== 15-KETE ==

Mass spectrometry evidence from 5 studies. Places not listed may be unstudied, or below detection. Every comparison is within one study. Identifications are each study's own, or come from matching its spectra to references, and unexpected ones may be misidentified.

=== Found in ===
corpus luteum (Bos taurus)	1 study
bronchoalveolar lavage fluid (Macaca mulatta)	1 study
left lung (Macaca mulatta)	1 study
right lung (Macaca mulatta)	1 study
trachea (Macaca mulatta)	1 study
adipose tissue (Mus musculus)	1 study
adipose tissue (Ovis aries)	1 study
hippocampus (Rattus norvegicus)	1 study